# Saccharomyces cerevisiae RPC25 DNA-directed RNA polymerase III subunit RPC8 [P35718]

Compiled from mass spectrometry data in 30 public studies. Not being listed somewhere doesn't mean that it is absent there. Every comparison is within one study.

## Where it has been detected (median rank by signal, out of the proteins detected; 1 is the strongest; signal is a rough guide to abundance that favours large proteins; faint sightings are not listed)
  cultured cells; rank 2200 of 3900 (26 studies, middle half 1800 to 2600)

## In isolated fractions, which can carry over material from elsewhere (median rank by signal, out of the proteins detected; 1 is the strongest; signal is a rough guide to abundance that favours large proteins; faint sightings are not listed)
  cultured cells, nucleus; rank 980 of 3400 (1 study)

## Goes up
  Zeocin vs untreated, in arp8 deletion cells, in whole-cell extract of alpha-factor G1-arrested Saccharomyces cerevisiae cells: 1.4x (n=3)
  2 h recovery vs YPE growth, wild type, in Saccharomyces cerevisiae cells: 1.5x (n=3)

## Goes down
  tunicamycin (4 h) vs untreated, in rpn4 deletion cells, in wild-type Saccharomyces cerevisiae cells grown in SCD medium: 1.6x (n=4)

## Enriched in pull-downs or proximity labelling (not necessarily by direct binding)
  Get3 D57E pull-down vs Get3 D57E F190D I193D (client-binding-deficient) pull-down, in anti-GFP pull-downs of Get3-TEV-GFP from Saccharomyces cerevisiae cells: quantified only in Get3 DE (n=3)

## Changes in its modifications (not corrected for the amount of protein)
  S162 phosphorylation (P35718): starvation vs exponential growth, in Saccharomyces cerevisiae BY4741 cells: 2.6x higher (n=2)